# emb – Exportin-1 in Drosophila melanogaster [Q9TVM2]

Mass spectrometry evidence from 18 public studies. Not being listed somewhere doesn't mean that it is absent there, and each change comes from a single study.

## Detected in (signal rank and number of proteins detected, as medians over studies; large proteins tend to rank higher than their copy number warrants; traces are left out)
• S2R+ cells — rank 80 of 4200 (1 study)
• preblastoderm embryo extract — rank 140 of 2500 (1 study)
• S2 cells (Drosophila melanogaster with Cricket paralysis virus) — rank 200 of 1400 (1 study)
• S2 cells — rank 220 of 1400 (1 study)
• testis — rank 730 of 5700 (1 study)
• midgut — rank 620 of 1900 (2 studies, 370 to 880)
• embryo — rank 610 of 1600 (1 study)
• prepupa — rank 1500 of 6900 (1 study)
• head — rank 1400 of 5300 (3 studies, 1200 to 1800)
• whole body — rank 1400 of 4900 (2 studies, 970 to 1900)
• larva — rank 1800 of 5100 (2 studies, 1700 to 1900)
• flight muscle — rank 1300 of 2200 (1 study)

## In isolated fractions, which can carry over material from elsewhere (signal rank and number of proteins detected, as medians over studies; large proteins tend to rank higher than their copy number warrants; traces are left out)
• S2 cells, lipid droplets — rank 160 of 4100 (1 study)
• ovarian somatic cells, chromatin — rank 100 of 690 (1 study)
• L2-4 cells, cytoplasm — rank 290 of 3300 (1 study)
• L2-4 cells, membranes — rank 360 of 3900 (1 study)
• L2-4 cells, soluble nuclear extract — rank 540 of 3800 (1 study)
• L2-4 cells, chromatin — rank 700 of 3400 (1 study)
• L2-4 cells, final pellet — rank 990 of 3300 (1 study)

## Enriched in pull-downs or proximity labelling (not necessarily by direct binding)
• oligo-dT polyA+ RNA pull-downs from Drosophila S2 cells | UV crosslinked vs non-crosslinked | 7-fold (n=3)
• oligo-dT polyA+ RNA pull-downs from Drosophila S2 cells | formaldehyde crosslinked vs non-crosslinked | 9.6-fold (n=3)